== Mus musculus Mageb16 – Melanoma-associated antigen B16 ==

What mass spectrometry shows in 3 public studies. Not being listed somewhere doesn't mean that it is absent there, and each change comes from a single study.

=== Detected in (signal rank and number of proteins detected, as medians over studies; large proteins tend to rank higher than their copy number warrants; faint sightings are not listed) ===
- testis — no. 4200 of 7200 (1 study)

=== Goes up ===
- Lsd1 knockout vs wild type [mouse CCE embryonic stem cells]: 1.4-fold (n=4)

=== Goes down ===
- 48 h of epiblast-like cell induction vs untreated [mouse embryonic stem cells (E14TG2a) differentiated towards epiblast-like cells]: 1.7-fold (n=4)